# ybhC (Putative acyl-CoA thioester hydrolase YbhC) in Escherichia coli

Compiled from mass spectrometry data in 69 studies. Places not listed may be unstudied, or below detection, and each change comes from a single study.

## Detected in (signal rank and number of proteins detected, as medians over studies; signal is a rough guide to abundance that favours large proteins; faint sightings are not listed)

• cultured cells  rank 630 of 1800 (52 studies, middle half 500 to 750)
• cultured cells (Escherichia coli with Escherichia phage hildybeyeler)  rank 760 of 2400 (1 study)
• cultured cells (Escherichia coli with Piromyces finnis)  rank 640 of 1600 (1 study)
• adhered cells  rank 600 of 1000 (1 study)
• biofilm  rank 950 of 2100 (2 studies, 580 to 1300)
• cultured cells (Escherichia coli with Escherichia virus T7)  rank 1200 of 2700 (1 study)
• cultured cells (Escherichia coli with Eggerthella lenta)  rank 810 of 1300 (1 study)

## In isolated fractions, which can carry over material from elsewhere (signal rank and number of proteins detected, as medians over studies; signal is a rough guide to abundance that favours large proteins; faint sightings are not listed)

• cultured cells, membrane vesicles  rank 51 of 1500 (1 study)
• cultured cells, membrane vesicles, gradient fraction 10  rank 49 of 1100 (1 study)
• cultured cells, membrane vesicles, gradient fraction 8  rank 72 of 2000 (1 study)
• cultured cells, membrane vesicles, gradient fraction 11  rank 87 of 1900 (1 study)
• cultured cells, membrane vesicles, gradient fraction 7  rank 140 of 2000 (1 study)
• cultured cells, insoluble fraction  rank 140 of 2000 (2 studies, 130 to 160)
• cultured cells, extracellular vesicles  rank 90 of 580 (1 study)
• cultured cells, membranes  rank 170 of 1600 (2 studies, 120 to 220)
• cultured cells, membrane vesicles, gradient fraction 6  rank 190 of 2000 (1 study)
• cultured cells, 40S particles  rank 140 of 1000 (1 study)
• cultured cells, 50S ribosomal particles  rank 140 of 860 (1 study)
• cultured cells, outer membrane  rank 110 of 400 (1 study)
• cultured cells, membrane vesicles, gradient fraction 5  rank 280 of 2000 (1 study)
• cultured cells, 20S particles  rank 300 of 1100 (1 study)
• cultured cells, membrane vesicles, gradient fraction 4  rank 400 of 2000 (1 study)
• cultured cells, protein aggregates  rank 710 of 2400 (1 study)

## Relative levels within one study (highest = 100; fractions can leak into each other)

• fractions of cultured cells: membrane vesicles 100, membrane vesicles, gradient fraction 10 92, membrane vesicles, gradient fraction 8 86, membrane vesicles, gradient fraction 11 74, down to membrane vesicles, gradient fraction 3 14
• fractions of cultured cells: Tris/Triton X-100-soluble fraction 100

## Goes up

• dnaKJ deletion vs wild type — Escherichia coli MG1655 cells grown in LB — 1.5× (n=2)
• 90 min outgrowth vs stationary phase (0 min) — Escherichia coli K-12 cells growing in LB — 2.5× (n=2)
• tusA deletion vs wild type — Escherichia coli BW25113 cells grown anaerobically in LB with nitrate — 1.7× (n=3)
• evolved K4Me2 vs K4e parental strain, during mevalonate production — engineered formatotrophic Escherichia coli K4 strains carrying the mevalonate pathway plasmid — 1.5× (n=4)
• EPEC-1 infection (2 h) vs uninfected — human SNU-C5 colorectal cancer cells — 36× (n=2)
• EPEC-2 infection (2 h) vs uninfected — human SNU-C5 colorectal cancer cells — 28× (n=2)
• EPEC-1 TirAA infection (2 h) vs uninfected — human SNU-C5 colorectal cancer cells — 44× (n=2)

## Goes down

• 5x rnpA49 amplification vs rnpA49 parent, both at 30 C — Escherichia coli K-12 MG1655 cultures — 1.5× (n=2)
• 5x rnpA49 amplification vs rnpA49 parent, both at 40 C — Escherichia coli K-12 MG1655 cultures — 1.3× (n=2)
• Resc4 expression vs natural metC expression — soluble fraction of E. coli delta metC cells grown in minimal medium to stationary phase — 2.2× (n=3)

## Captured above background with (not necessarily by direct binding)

• PpiD-SPA pull-down vs control pull-down — anti-FLAG pull-downs of peptidisc-reconstituted membrane proteome from Escherichia coli K-12 cells — 52× (n=6)

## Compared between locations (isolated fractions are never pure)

• Tris/Triton X-100-soluble fraction vs Tris-soluble fraction — Escherichia coli K-12 MG1655 cells grown in LB to early stationary phase — quantified only in Triton-soluble (n=3)